**Centrobin co-immunoprecipitation from DMSO-treated human iPSC-derived neural stem cells**

Neural stem cells derived from human induced pluripotent stem cells were treated with DMSO vehicle and harvested on day 15. Endogenous centrobin was immunoprecipitated from lysates and compared with beads processed without antibody. Centrobin sits on the daughter centriole, binds tubulin and contributes to centriole duplication and elongation.

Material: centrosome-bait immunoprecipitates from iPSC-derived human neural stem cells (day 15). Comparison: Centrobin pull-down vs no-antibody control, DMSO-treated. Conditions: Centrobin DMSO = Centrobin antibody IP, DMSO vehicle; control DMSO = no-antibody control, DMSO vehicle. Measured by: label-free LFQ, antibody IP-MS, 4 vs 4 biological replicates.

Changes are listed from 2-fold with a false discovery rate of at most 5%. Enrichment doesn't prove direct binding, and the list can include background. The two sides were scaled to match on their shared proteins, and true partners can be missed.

Of 245 proteins tested, 2 were enriched.

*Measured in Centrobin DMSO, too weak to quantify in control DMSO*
CNTROB [Q8N137]: 4/4 replicates; CAD [P27708]: 4/4 replicates.

Besides centrobin itself, the pyrimidine-synthesis enzyme CAD was the one protein to pass the strict enrichment threshold, so few partners were detected under these conditions.